## Saccharomyces cerevisiae RAD23 – UV excision repair protein RAD23 [P32628]

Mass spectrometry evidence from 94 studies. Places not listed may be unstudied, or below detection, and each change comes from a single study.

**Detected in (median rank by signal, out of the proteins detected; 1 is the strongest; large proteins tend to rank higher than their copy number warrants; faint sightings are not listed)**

- meiotic cells | no. 440 of 2600 (1 study)
- colonies | no. 540 of 2500 (1 study)
- cultured cells | no. 650 of 2900 (88 studies, middle half 500 to 850)

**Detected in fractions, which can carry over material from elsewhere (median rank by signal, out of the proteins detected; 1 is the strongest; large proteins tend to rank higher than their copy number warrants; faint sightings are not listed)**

- cultured cells, soluble fraction | no. 350 of 2700 (2 studies, 350 to 360)
- cultured cells, cytosol | no. 450 of 2600 (1 study)
- cultured cells, mitochondria | no. 1000 of 4100 (1 study)

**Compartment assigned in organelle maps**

- nucleus | yeast cells

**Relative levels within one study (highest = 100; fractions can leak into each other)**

- fractions of cultured cells: whole 100, crude membranes 18, ER membranes, Rtn1 immunoisolation 10, carbonate-washed membranes 8
- fractions of cultured cells: cytosol 100, 3,000 g pellet 34, 1,000 g pellet 34, 6,000 g pellet 28, down to 78,000 g pellet 19

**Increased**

- desiccated and rehydrated soluble fraction vs total lysate — clarified lysate of Saccharomyces cerevisiae BY4742 cells from log-phase culture — 1.7-fold (n=3)
- prior heat shock vs no heat shock, 1 h glucose starvation — haploid Saccharomyces cerevisiae cells grown in SCD medium — 1.9-fold (n=4)

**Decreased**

- rpn4 deletion vs wild type, both untreated — wild-type Saccharomyces cerevisiae cells grown in SCD medium — 1.8-fold (n=4)

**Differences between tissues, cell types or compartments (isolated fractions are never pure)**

- Elo3-isolated ER membranes vs whole cell lysate — Saccharomyces cerevisiae cells expressing Elo3 bait grown in SCD complete medium — 13-fold lower (n=3)
- Rtn1-isolated ER membranes vs whole cell lysate — Saccharomyces cerevisiae cells expressing Rtn1 bait grown in SCD complete medium — 11-fold lower (n=3)

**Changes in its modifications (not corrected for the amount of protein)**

- S136 phosphorylation (P32628): PKA inhibitor vs untreated, in exponential growth — Saccharomyces cerevisiae cells grown in SD medium — 4.4-fold higher (n=3)
- S138 phosphorylation (P32628): rim15 deletion vs wild type, both treated with rapamycin for 1 h — Saccharomyces cerevisiae cells grown in synthetic dextrose complete medium — 2.9-fold lower (n=3)
- T139 phosphorylation (P32628): 8 days of starvation vs exponential growth, both untreated — Saccharomyces cerevisiae cells grown in SD medium — 9.1-fold higher (n=3)
- T139 phosphorylation (P32628): starvation vs exponential growth — Saccharomyces cerevisiae BY4741 cells — 6.3-fold higher (n=2)